yfkO – Putative NAD(P)H nitroreductase YfkO, Bacillus subtilis

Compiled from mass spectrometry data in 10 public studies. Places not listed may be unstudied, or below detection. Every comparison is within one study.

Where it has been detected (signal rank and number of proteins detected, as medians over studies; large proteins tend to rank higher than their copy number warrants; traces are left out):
  spores and germinating cells; #84 of 1500 (1 study)
  pellicle biofilm; #110 of 2500 (1 study)
  spores; #160 of 1300 (1 study)
  cultured cells; #390 of 1700 (7 studies, 220 to 780)

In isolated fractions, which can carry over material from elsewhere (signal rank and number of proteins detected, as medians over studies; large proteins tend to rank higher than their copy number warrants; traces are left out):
  cultured cells, soluble fraction; #390 of 1700 (1 study)

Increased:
  Bacillus subtilis cultures grown in LB medium at 37 °C | 30 min at 54 °C vs before heat shock, ymcA deletion | 2.1× (n=3)
  Bacillus subtilis cultures grown in LB medium at 37 °C | 60 min at 54 °C vs before heat shock, ymcA deletion | 2.4× (n=3)
  pellicle biofilm of Bacillus subtilis NCIB 3610 | 20 h vs 8 h of biofilm growth | 2.5× (n=3)

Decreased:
  Bacillus subtilis PY79 cells with stop codons in rsbRA and rsbS and deletion of other stressosome components | 3% ethanol (60 min) vs untreated, in rsbRA/rsbS stop-codon strain | 1.5× (n=3)